Putative Fragile X mental retardation syndrome-related protein 1 (BV898_11609), Hypsibius exemplaris

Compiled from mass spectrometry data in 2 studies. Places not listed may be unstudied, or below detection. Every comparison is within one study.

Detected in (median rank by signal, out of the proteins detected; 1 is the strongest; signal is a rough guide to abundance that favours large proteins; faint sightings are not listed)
• whole organism: no. 190 of 2700 (1 study)
• whole body: no. 1000 of 2000 (1 study)

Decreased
• 500 Gy gamma irradiation with 18 h recovery vs untreated — whole adult Hypsibius exemplaris tardigrades — 2.1x (n=3)